pro-1 (Pre-rRNA-processing protein pro-1), Caenorhabditis elegans

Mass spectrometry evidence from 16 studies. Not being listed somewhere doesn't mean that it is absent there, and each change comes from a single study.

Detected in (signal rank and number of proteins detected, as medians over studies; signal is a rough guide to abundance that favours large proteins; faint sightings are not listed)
gonad	rank 670 of 2500 (1 study)
whole animal	rank 1500 of 5000 (3 studies, 1100 to 2700)
young adult	rank 2200 of 5200 (2 studies, 1600 to 2700)
gravid adult	rank 1900 of 3400 (1 study)
whole organism	rank 2200 of 4000 (2 studies, 2000 to 2500)
whole body	rank 2600 of 5200 (4 studies, 1900 to 3500)
L4 larva	rank 3500 of 6000 (1 study)

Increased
single whole adult Caenorhabditis elegans worms; adult day 10 vs adult day 5: 1.9× (n=10)
whole adult Caenorhabditis elegans worms fed E. coli HT115; ncl-1 RNAi vs control RNAi at adult day 2: 1.5× (n=5)
whole 4-day-old adult Caenorhabditis elegans EG1285 unc-47p::GFP GABAergic reporter worms; 200 µg/mL silica nanoparticles vs water mock control: 1.5× (n=6)

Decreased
insoluble protein aggregates from Caenorhabditis elegans; day 6 vs day 0, wild type: 3.5× (n=3)

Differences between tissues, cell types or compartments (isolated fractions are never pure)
Caenorhabditis elegans; gonad vs intestine, single-worm tissue: 32× higher (n=6)
Caenorhabditis elegans; gonad vs intestine, tissue pooled from five worms: 5.8× higher (n=4)